Probable clathrin heavy chain (chc1) in Schizosaccharomyces pombe [Q10161]

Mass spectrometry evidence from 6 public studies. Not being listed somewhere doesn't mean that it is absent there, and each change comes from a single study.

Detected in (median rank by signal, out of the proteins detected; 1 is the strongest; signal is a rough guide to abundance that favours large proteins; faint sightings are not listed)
cultured cells [#160 of 1800 (4 studies, 60 to 410)]

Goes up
thiamine (4 h, slp1 repression) vs 0 h, in fission yeast p41-nmt1:slp1 cells grown in EMM: 1.5× (n=4)
thiamine (5 h, slp1 repression) vs 0 h, in fission yeast p41-nmt1:slp1 cells grown in EMM: 1.7× (n=4)
thiamine (6 h, slp1 repression) vs 0 h, in fission yeast p41-nmt1:slp1 cells grown in EMM: 1.8× (n=4)
phosphate-free medium for 12 h vs before starvation, in Schizosaccharomyces pombe whole-cell lysates: 1.4×
phosphate-free medium for 24 h vs before starvation, in Schizosaccharomyces pombe whole-cell lysates: 1.5×
phosphate starvation for 12 h vs phosphate-replete medium, in culture medium of Schizosaccharomyces pombe cells grown in defined synthetic medium for 12 h: 3.5× (n=3)